## POLR2J – DNA-directed RNA polymerase RBP11-like dimerisation domain-containing protein, Gallus gallus [A0A1D5NWZ8]

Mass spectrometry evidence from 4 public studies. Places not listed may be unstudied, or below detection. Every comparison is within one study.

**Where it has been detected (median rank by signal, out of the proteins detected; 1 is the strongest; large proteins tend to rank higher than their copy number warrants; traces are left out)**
- DT40 cells [#2200 of 6100 (1 study)]
- midbrain [#3800 of 5800 (1 study)]

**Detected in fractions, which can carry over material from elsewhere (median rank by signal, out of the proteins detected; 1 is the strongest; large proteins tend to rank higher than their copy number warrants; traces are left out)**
- DT40 cells, chromatin [#400 of 4200 (1 study)]

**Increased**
- chondrogenic micromass cultures from chicken embryonic limb bud chondroprogenitor cells | day 6 vs day 1 of chondrogenic culture | 1.7-fold (n=3)